Homo sapiens Microfibril-associated glycoprotein 3 (MFAP3)

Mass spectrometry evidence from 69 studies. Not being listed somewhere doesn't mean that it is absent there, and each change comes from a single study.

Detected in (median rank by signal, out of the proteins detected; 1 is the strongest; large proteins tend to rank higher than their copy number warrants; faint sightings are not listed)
  Ewing sarcoma cells  no. 2100 of 7300 (1 study)
  NCI-H660 cells  no. 3200 of 9500 (1 study)
  T47D cells  no. 3000 of 6900 (1 study)
  PSN1 cells  no. 3400 of 8900 (1 study)
  A375 cells  no. 3500 of 6400 (2 studies, 3400 to 3600)
  MDA-MB-231 cells  no. 3900 of 7000 (1 study)
  Ramos cells  no. 4000 of 6800 (1 study)
  BT-549 cells  no. 4100 of 7000 (1 study)
  N/TERT-1 keratinocytes  no. 4300 of 6900 (1 study)
  HT-1080 cells  no. 4900 of 8900 (1 study)
  HEK293T cells  no. 4600 of 7500 (6 studies, 3500 to 5300)
  HEK293 cells  no. 4600 of 7700 (4 studies, 2800 to 5700)
  Huh7 cells  no. 5200 of 9100 (2 studies, 4500 to 5800)
  MCF7 cells  no. 4600 of 6900 (1 study)
  PC-3 cells  no. 5300 of 9000 (1 study)
  MFM223 and MDA-MB-231 cells  no. 4800 of 6900 (1 study)
  T-REx-293 cells  no. 5500 of 8900 (1 study)
  HepG2 cells  no. 5400 of 8300 (2 studies)
  HCT116 cells  no. 5100 of 7400 (1 study)
  IMR-90 cells  no. 5800 of 8500 (1 study)

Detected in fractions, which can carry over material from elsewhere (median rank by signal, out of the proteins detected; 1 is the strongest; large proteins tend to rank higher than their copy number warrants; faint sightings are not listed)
  REH cells, cell surface  no. 170 of 2300 (1 study)
  HEK293T cells, lysosomes  no. 270 of 2600 (1 study)
  THP-1 cells, cell surface  no. 150 of 540 (1 study)
  T128 cells, cell surface  no. 490 of 2800 (1 study)
  ARH-77 cells, cell surface  no. 630 of 2500 (1 study)
  HEK293T cells, extracellular vesicles  no. 750 of 2500 (1 study)
  NB-EBC1 cells, plasma membrane  no. 1400 of 5000 (1 study)

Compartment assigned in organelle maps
  plasma membrane  Flp-In 293 cells, NCI-H322 cells, HEK293 cells, THP-1 cells, A549 cells

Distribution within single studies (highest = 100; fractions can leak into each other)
  BT-549 cells 100, SUM185PE cells 95, MDA-MB-453 cells 82, HCC1937 cells 44, down to MDA-MB-231 cells 32
  REH cells cell surface 100, SEM cells cell surface 9, KOPN-8 cells cell surface 8, TOM-1 cells cell surface 3, down to BEL-1 cells cell surface 1
  REH cells 100, COG-LL-317 cells 68, 697 cells 67, NALM-6 cells 59, down to HPB-ALL cells 19
  fractions of HEK293T cells: REEP5-positive ER membrane vesicles 100, microsomes 25, whole 10
  fractions of MDA-MB-231 cells: small extracellular vesicles 100, blebbisomes 74, motile vesicles 46, large extracellular vesicles 27

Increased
  1% O2 vs 20% O2 for 7 days [primary human coronary artery endothelial cells cultured for 7 days]: quantified only in 1% O2 (n=5)
  Torin plus ATR inhibitor vs Torin alone [cultured human cells (FamC set)]: 2.6-fold (n=4)
  Torin plus ATR inhibitor vs Torin alone [cultured human cells (FamB set)]: 2-fold (n=4)
  STM METTL3 inhibitor vs DMSO [cultured human cells]: 1.6-fold (n=4)
  L444P GCase overexpression vs empty vector [human Flp-In T-REx HEK293 cells inducibly expressing V5-FLAG-tagged GCase or empty vector]: 1.5-fold (n=2)
  MFN2-FLAG re-expression vs MFN2 knockout [human HEK293 cells]: 1.9-fold (n=5)
  MG132 vs DMSO in cysteine-free medium [human HEK293T cells]: 1.5-fold (n=4)
  LYSET knockout vs wild type [lysosomes purified from human HEK293T cells]: 3.2-fold (n=3)
  narciclasine (24 h) vs DMSO [human HMC3 microglial cells]: 3.5-fold (n=3)
  Torin2 (24 h) vs DMSO [human HMC3 microglial cells]: 8.2-fold (n=3)
  elesclomol with CuCl2 vs vehicle (DMSO) [human HT-1080 fibrosarcoma cells]: 1.3-fold (n=3)
  RSL3 vs vehicle (DMSO) [human HT-1080 fibrosarcoma cells]: 1.5-fold (n=3)
  10 mM FAC vs untreated [human Huh7 hepatoma cells]: 1.7-fold (n=4)
  day 1 vs day 0 of neuronal differentiation [H9 human embryonic stem cells differentiating into induced neurons by NGN2 induction]: 1.7-fold (n=2)
  day 2 vs day 0 of neuronal differentiation [H9 human embryonic stem cells differentiating into induced neurons by NGN2 induction]: 2.1-fold (n=2)
  day 4 of differentiation vs day 0 iPSCs [human Ff-I01 iPSCs differentiated into hepatocyte-like cells in 2D culture]: 1.6-fold (n=2)
  day 7 of differentiation vs day 0 iPSCs [human Ff-I01 iPSCs differentiated into hepatocyte-like cells in 2D culture]: 2.6-fold (n=3)
  day 9 of differentiation vs day 0 iPSCs [human Ff-I01 iPSCs differentiated into hepatocyte-like cells in 2D culture]: 2-fold (n=3)
  day 11 of differentiation vs day 0 iPSCs [human Ff-I01 iPSCs differentiated into hepatocyte-like cells in 2D culture]: 2.2-fold (n=3); this study has 3 more such comparisons
  pitavastatin (24 h) vs DMSO, in BRAF-inhibitor resistant cells [human K029A melanoma cells]: 1.4-fold (n=3)
  chronic BRAF-inhibitor resistant vs parental, both DMSO-treated [human K029A melanoma cells]: 1.9-fold (n=3)
  pitavastatin (24 h) vs DMSO, in LacZ-expressing cells [chronically BRAF-inhibitor adapted human K029A melanoma cells]: 1.5-fold (n=3)
  MYLIP knockdown vs non-targeting control [lysosomes isolated by Lyso-IP from human K562 CRISPRi cells (total lysosomal extract)]: 1.7-fold (n=3)
  ATP6V1E1 knockdown vs non-targeting control [lysosomes isolated by Lyso-IP from human K562 CRISPRi cells (total lysosomal extract)]: 2.5-fold (n=3)
  palbociclib (7 days) vs DMSO, in serum-containing medium [human MDA-MB-231 breast cancer cells]: 1.8-fold (n=2)
  DOT1L inhibitor plus EZH2 inhibitor vs DMSO [human OCI-Ly18 diffuse large B cell lymphoma cells]: 1.7-fold (n=4)
  β-boswellic acid (50 µM, 48 h) vs untreated [human PC-3 prostate cancer cells]: 2.3-fold (n=3)
  differentiation for 10 days vs undifferentiated, wild type [human SH-SY5Y neuroblastoma cells]: 1.9-fold (n=3)
  chloroquine vs untreated [small extracellular vesicles from human triple-negative breast cancer cells]: 1.8-fold (n=3)

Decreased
  22Rv1 prostate cancer cells vs benign RWPE-1 cells, both in MEM [human 22Rv1 prostate cancer cells vs human RWPE-1 benign prostate epithelial cells]: quantified only in RWPE-1 MEM (n=3)
  ITM2B knockdown vs control [migrasomes purified from human 786-O renal carcinoma cells]: 1.8-fold (n=3)
  riboflavin-deficient vs 1 µM riboflavin medium, 96 h [human A375 melanoma cells]: 2.1-fold (n=5)
  riboflavin-deficient vs 1 µM riboflavin medium, 144 h [human A375 melanoma cells]: 1.7-fold (n=5)
  MFN2 knockout vs wild type [human HEK293 cells]: 1.9-fold (n=5)
  COX6B1 knockout vs wild type [human HEK293 cells]: quantified only in Wild type (n=3)
  ATP5F1B knockout vs wild type [human HEK293 cells]: quantified only in Wild type (n=3)
  MLN4924 (2 µM, 24 h) vs DMSO [human HEK293T cells]: 2.6-fold (n=3)
  10-fold excess cysteine vs complete medium (24 h) [human HEK293T cells]: 1.8-fold (n=4)
  MLN4924 vs DMSO in cysteine-free medium [human HEK293T cells]: 3.1-fold (n=4)
  PRMT6 knockout vs none, both in JMJD5 knockout cells [human HepG2 cells]: 2-fold (n=3)
  replicative senescence vs proliferative [human IMR90 lung fibroblasts]: 1.6-fold (n=4)
  day 8 vs day 0 of neuronal differentiation [H9 human embryonic stem cells differentiating into induced neurons by NGN2 induction]: 1.5-fold (n=2)
  pitavastatin plus GGPP vs pitavastatin alone, in BRAF-inhibitor resistant cells [human K029A melanoma cells]: 1.3-fold (n=3)
  LNCaP prostate cancer cells vs benign RWPE-1 cells, both in MEM [human LNCaP prostate cancer cells vs human RWPE-1 benign prostate epithelial cells]: 2.7-fold (n=3)
  JNJ-64619178 plus indisulam (96 h) vs DMSO [human PSN1 pancreatic cancer cells]: 1.5-fold (n=8)
  10 µM TBBPA vs DMSO (4 days) [in vitro differentiated human SGBS adipocytes]: 1.6-fold (n=4)
  10 µM TBBPA vs DMSO (8 days) [in vitro differentiated human SGBS adipocytes]: 2.5-fold (n=4)
  10 µM TCBPA vs DMSO (8 days) [in vitro differentiated human SGBS adipocytes]: 2.6-fold (n=4)
  TBXT-inhibiting DARPin D4 vs control DARPin E3_5, both with IGFBP3 knockout [human UM-Chor1 chordoma cells expressing Cas9]: 1.6-fold (n=3)

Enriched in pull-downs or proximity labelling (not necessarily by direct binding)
  anti-PD-L1 proximity biotinylation pull-down vs IgG1 isotype control [streptavidin pull-downs of surface proximity-biotinylated proteins from human BLM melanoma cells]: 3.2-fold (n=3)
  biotinylated glycoproteins vs non-biotinylated background, parental cells [cell surface of human 293T cells]: 120-fold (n=4)
  biotinylated glycoproteins vs non-biotinylated background, TECPR2 mutant cells [cell surface of human 293T cells]: 49-fold (n=4)
  late endosome/lysosome APEX2 (LAMTOR1) vs cytosolic APEX2 (NES) [streptavidin pull-downs of APEX2-biotinylated proteins from human HEK293T cells]: 3.5-fold (n=3)
  wild-type FLAG-TMEM106B pull-down vs negative control [anti-FLAG pull-downs from human HEK293T cells transiently transfected with 3xFLAG-TMEM106B]: 2.7-fold (n=3)
  FLAG-TMEM106B K3A/K14A pull-down vs negative control [anti-FLAG pull-downs from human HEK293T cells transiently transfected with 3xFLAG-TMEM106B]: 2.7-fold (n=3)
  FLAG-TMEM106B C61S/C64S pull-down vs negative control [anti-FLAG pull-downs from human HEK293T cells transiently transfected with 3xFLAG-TMEM106B]: 2-fold (n=3)

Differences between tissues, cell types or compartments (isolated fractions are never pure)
  MoVes vs small EVs [extracellular vesicles from human MDA-MB-231 breast cancer cells]: 2.1-fold lower (n=3)

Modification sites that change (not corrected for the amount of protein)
  K198 ubiquitination (GlyGly-Lys) (P55082): SARS-CoV-2 infection (24 h) vs mock [human A549-ACE2 cells]: 1.6-fold higher (n=4)